# Triticum aestivum LOC780632 Uncharacterized protein

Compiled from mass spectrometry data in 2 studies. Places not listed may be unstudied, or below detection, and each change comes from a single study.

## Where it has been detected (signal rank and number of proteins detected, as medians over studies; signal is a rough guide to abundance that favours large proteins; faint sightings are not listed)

root  no. 660 of 6100 (1 study)
leaf  no. 910 of 4100 (1 study)

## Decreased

drought (20% PEG-6000, 8 days) vs control [leaves of hydroponically grown wheat seedlings (cultivar Leningradskaya 6)]: 1.5x (n=3)